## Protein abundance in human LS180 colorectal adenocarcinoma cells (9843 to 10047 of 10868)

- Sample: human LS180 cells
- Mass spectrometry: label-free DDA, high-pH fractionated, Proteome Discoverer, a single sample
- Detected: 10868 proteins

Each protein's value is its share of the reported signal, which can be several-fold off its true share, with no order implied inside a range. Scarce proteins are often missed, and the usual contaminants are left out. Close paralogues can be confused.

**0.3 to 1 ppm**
gene_name	description
ABCC6	ATP-binding cassette sub-family C member 6
ACACB	Acetyl-CoA carboxylase 2
ADGRB1	Adhesion G protein-coupled receptor B1
ADPRH	ADP-ribosylhydrolase ARH1
AKIRIN1	Akirin-1
ANKH	Mineralization regulator ANKH
APCDD1	Protein APCDD1
ARRDC3	Arrestin domain-containing protein 3
ASB13	Ankyrin repeat and SOCS box protein 13
ATP8B2	Phospholipid-transporting ATPase ID
BAHCC1	BAH and coiled-coil domain-containing protein 1
BEND4	BEN domain-containing protein 4
BHLHE41	Class E basic helix-loop-helix protein 41
BHMT2	S-methylmethionine--homocysteine S-methyltransferase BHMT2
BNIP2	BCL2/adenovirus E1B 19 kDa protein-interacting protein 2
BRWD3	Bromodomain and WD repeat-containing protein 3
C1QTNF2	Complement C1q tumor necrosis factor-related protein 2
C6orf136	Uncharacterized protein C6orf136
CBX7	Chromobox protein homolog 7
CCDC141	Coiled-coil domain-containing protein 141
CCDC28B	Coiled-coil domain-containing protein 28B
CD40	Tumor necrosis factor receptor superfamily member 5
CDC25A	M-phase inducer phosphatase 1
CEP72	Centrosomal protein of 72 kDa
CHAC1	Glutathione-specific gamma-glutamylcyclotransferase 1
CILP2	Cartilage intermediate layer protein 2
CLOCK	Circadian locomoter output cycles protein kaput
COL7A1	Collagen alpha-1(VII) chain
COQ2	4-hydroxybenzoate polyprenyltransferase, mitochondrial
CP	Ceruloplasmin
CREB3L1	Cyclic AMP-responsive element-binding protein 3-like protein 1
CSRNP2	Cysteine/serine-rich nuclear protein 2
CYP3A7	Cytochrome P450 3A7
DCLRE1B	5' exonuclease Apollo
DDX19B	ATP-dependent RNA helicase DDX19B
DLK1	Protein delta homolog 1
DMTF1	Cyclin-D-binding Myb-like transcription factor 1
DNAAF9	Dynein axonemal assembly factor 9
DOCK3	Dedicator of cytokinesis protein 3
EDIL3	EGF-like repeat and discoidin I-like domain-containing protein 3
ENOX2	Ecto-NOX disulfide-thiol exchanger 2
ERFE	Erythroferrone
F13A1	Coagulation factor XIII A chain
FAM174B	Membrane protein FAM174B
FBXL14	F-box/LRR-repeat protein 14
FBXO33	F-box only protein 33
FGFR3	Fibroblast growth factor receptor 3
FNIP2	Folliculin-interacting protein 2
FREM2	FRAS1-related extracellular matrix protein 2
FZD2	Frizzled-2
GNG4	Guanine nucleotide-binding protein G(I)/G(S)/G(O) subunit gamma-4
GPATCH3	G patch domain-containing protein 3
GPM6A	Neuronal membrane glycoprotein M6-a
GPX7	Glutathione peroxidase 7
GTSF1	Gametocyte-specific factor 1
HECTD2	Probable E3 ubiquitin-protein ligase HECTD2
HES6	Transcription cofactor HES-6
HHEX	Hematopoietically-expressed homeobox protein HHEX
HINFP	Histone H4 transcription factor
HLA-DQB1	HLA class II histocompatibility antigen, DQ beta 1 chain
ID4	DNA-binding protein inhibitor ID-4
IFFO1	Non-homologous end joining factor IFFO1
IL10RB	Interleukin-10 receptor subunit beta
IL20RA	Interleukin-20 receptor subunit alpha
IL22RA1	Interleukin-22 receptor subunit alpha-1
IMMP2L	Mitochondrial inner membrane protease subunit 2
IPP	Actin-binding protein IPP
IQCJ-SCHIP1	IQCJ-SCHIP1 readthrough transcript protein
ISL2	Insulin gene enhancer protein ISL-2
ITPRIPL1	Inositol 1,4,5-trisphosphate receptor-interacting protein-like 1
KIAA0513	Uncharacterized protein KIAA0513
KLHL24	Kelch-like protein 24
LHX4	LIM/homeobox protein Lhx4
LIX1L	LIX1-like protein
LONRF2	LON peptidase N-terminal domain and RING finger protein 2
LRRCC1	Leucine-rich repeat and coiled-coil domain-containing protein 1
MAGEA12	Melanoma-associated antigen 12
MAP7D2	MAP7 domain-containing protein 2
MAPK11	Mitogen-activated protein kinase 11
MATN2	Matrilin-2
MCOLN2	Mucolipin-2
MEIS2	Homeobox protein Meis2
MFSD12	Major facilitator superfamily domain-containing protein 12
MFSD14B	Hippocampus abundant transcript-like protein 1
NAALAD2	N-acetylated-alpha-linked acidic dipeptidase 2
NDN	Necdin
NEFH	Neurofilament heavy polypeptide
NEIL3	Endonuclease 8-like 3
NFASC	Neurofascin
NLGN1	Neuroligin-1
NR1I2	Nuclear receptor subfamily 1 group I member 2
NR5A2	Nuclear receptor subfamily 5 group A member 2
NSUN7	Putative methyltransferase NSUN7
NXPH4	Neurexophilin-4
OGDHL	2-oxoglutarate dehydrogenase-like, mitochondrial
OLFML2A	Olfactomedin-like protein 2A
PADI1	Protein-arginine deiminase type-1
PARD6A	Partitioning defective 6 homolog alpha
PCSK6	Proprotein convertase subtilisin/kexin type 6
PDLIM3	PDZ and LIM domain protein 3
PEX2	Peroxisome biogenesis factor 2
PGM5	Phosphoglucomutase-like protein 5
PLA2G4F	Cytosolic phospholipase A2 zeta
PLTP	Phospholipid transfer protein
PMP2	Myelin P2 protein
POLD4	DNA polymerase delta subunit 4
POSTN	Periostin
POU3F3	POU domain, class 3, transcription factor 3
PRICKLE1	Prickle-like protein 1
PRKG2	cGMP-dependent protein kinase 2
PRRG1	Transmembrane gamma-carboxyglutamic acid protein 1
PRTG	Protogenin
PTGIS	Prostacyclin synthase
RAD9A	Cell cycle checkpoint control protein RAD9A
RAI2	Retinoic acid-induced protein 2
RASD1	Dexamethasone-induced Ras-related protein 1
REEP2	Receptor expression-enhancing protein 2
RIPOR2	Rho family-interacting cell polarization regulator 2
RNF19A	E3 ubiquitin-protein ligase RNF19A
RSPH1	Radial spoke head 1 homolog
RYK	Tyrosine-protein kinase RYK
SAMD10	Sterile alpha motif domain-containing protein 10
SAMD9L	Sterile alpha motif domain-containing protein 9-like
SCN9A	Sodium channel protein type 9 subunit alpha
SEMA3A	Semaphorin-3A
SEMA6A	Semaphorin-6A
SEPTIN5	Septin-5
SETD9	SET domain-containing protein 9
SGK2	Serine/threonine-protein kinase Sgk2
SH3TC2	SH3 domain and tetratricopeptide repeat-containing protein 2
SIAH2	E3 ubiquitin-protein ligase SIAH2
SLAMF7	SLAM family member 7
SLC1A6	Excitatory amino acid transporter 4
SLC22A9	Organic anion transporter 7
SLC35A5	UDP-sugar transporter protein SLC35A5
SLC6A8	Sodium- and chloride-dependent creatine transporter 1
SPRING1	SREBP regulating gene protein
ST3GAL2	CMP-N-acetylneuraminate-beta-galactosamide-alpha-2,3-sialyltransferase 2
STOML1	Stomatin-like protein 1
TBX20	T-box transcription factor TBX20
TEF	Thyrotroph embryonic factor
TMEM167B	Protein kish-B
TMEM184A	Transmembrane protein 184A
TNFAIP8L1	Tumor necrosis factor alpha-induced protein 8-like protein 1
TYRP1	5,6-dihydroxyindole-2-carboxylic acid oxidase
WHR1	Winged helix repair factor 1
WNT16	Protein Wnt-16
XYLT1	Xylosyltransferase 1
ZFP14	Zinc finger protein 14 homolog
ZFYVE28	Lateral signaling target protein 2 homolog
ZMYND19	Zinc finger MYND domain-containing protein 19
ZNF180	Zinc finger protein 180
ZNF234	Zinc finger protein 234
ZNF235	Zinc finger protein 235
ZNF33A	Zinc finger protein 33A
ZNF426	Zinc finger protein 426
ZNF467	Zinc finger protein 467
ZNF562	Zinc finger protein 562
ZNF606	Zinc finger protein 606
ZNF607	Zinc finger protein 607
ZNF614	Zinc finger protein 614
ZNF707	Zinc finger protein 707
ZNF77	Zinc finger protein 77
ZNF784	Zinc finger protein 784
ZNF829	Zinc finger protein 829
ZNF878	Zinc finger protein 878
ZNG1B	Zinc-regulated GTPase metalloprotein activator 1B
ZSCAN22	Zinc finger and SCAN domain-containing protein 22

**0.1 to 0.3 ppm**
gene	name
AHI1	Jouberin
BTN3A2	Butyrophilin subfamily 3 member A2
C14orf93	Uncharacterized protein C14orf93
CALB1	Calbindin
CCDC112	Coiled-coil domain-containing protein 112
CCDC125	Coiled-coil domain-containing protein 125
CCDC152	Coiled-coil domain-containing protein 152
CCNE1	G1/S-specific cyclin-E1
CFI	Complement factor I
CRMP1	Dihydropyrimidinase-related protein 1
CXCL1	Growth-regulated alpha protein
DDX3Y	ATP-dependent RNA helicase DDX3Y
DGCR6	Protein DGCR6
FAM168A	Protein FAM168A
FCRLA	Fc receptor-like A
FSBP	Fibrinogen silencer-binding protein
HACD1	Very-long-chain (3R)-3-hydroxyacyl-CoA dehydratase 1
IFFO2	Intermediate filament family orphan 2
MDK	Midkine
NAT14	Probable N-acetyltransferase 14
NEGR1	Neuronal growth regulator 1
PAOX	Peroxisomal N(1)-acetyl-spermine/spermidine oxidase
PPP1R15A	Protein phosphatase 1 regulatory subunit 15A
PROSER3	Proline and serine-rich protein 3
RTN4R	Reticulon-4 receptor
SCN2A	Sodium channel protein type 2 subunit alpha
SH2D5	SH2 domain-containing protein 5
SLC39A1	Zinc transporter ZIP1
SLITRK1	SLIT and NTRK-like protein 1
SYNC	Syncoilin
TRIM46	Tripartite motif-containing protein 46
TSHZ1	Teashirt homolog 1
TSPOAP1	Peripheral-type benzodiazepine receptor-associated protein 1
XBP1	X-box-binding protein 1
ZNF133	Zinc finger protein 133
ZNF394	Zinc finger protein 394
ZNF525	Zinc finger protein 525